## nap1l1-b, Nucleosome assembly protein 1-like 1-B in Xenopus laevis

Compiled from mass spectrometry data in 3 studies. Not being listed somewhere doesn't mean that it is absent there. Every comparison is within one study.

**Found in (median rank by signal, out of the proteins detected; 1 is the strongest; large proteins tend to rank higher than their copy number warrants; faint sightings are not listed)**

oocytes [rank 790 of 5100 (1 study)]
animal cap blastomeres [rank 320 of 740 (1 study)]

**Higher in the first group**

UV-C irradiated DNA vs untreated DNA — sperm chromatin re-isolated from Xenopus laevis egg extract — 2.3× (n=4)